Chaetomium thermophilum EFM4 – Protein-lysine N-methyltransferase EFM4

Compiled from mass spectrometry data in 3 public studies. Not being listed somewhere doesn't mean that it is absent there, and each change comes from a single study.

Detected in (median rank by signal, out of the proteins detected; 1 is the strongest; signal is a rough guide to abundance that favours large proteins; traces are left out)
* mycelium; rank 640 of 3700 (1 study)
* cultured cells; rank 830 of 5000 (1 study)

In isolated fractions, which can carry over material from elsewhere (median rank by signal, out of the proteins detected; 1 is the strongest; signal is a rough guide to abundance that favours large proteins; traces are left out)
* cultured cells, high-molecular-weight SEC fractions; rank 560 of 3000 (1 study)